**A0A3Q1LRW4, Ig-like domain-containing protein, Bos taurus**

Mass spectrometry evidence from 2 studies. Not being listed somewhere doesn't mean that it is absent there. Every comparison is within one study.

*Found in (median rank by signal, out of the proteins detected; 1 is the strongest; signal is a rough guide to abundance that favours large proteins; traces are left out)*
* cottage cheese (microbial community with Bos taurus) — #32 of 700 (1 study)
* yogurt (microbial community with Bos taurus) — #37 of 580 (1 study)
* sour cream (microbial community with Bos taurus) — #32 of 400 (1 study)
* embryo — #900 of 1700 (1 study)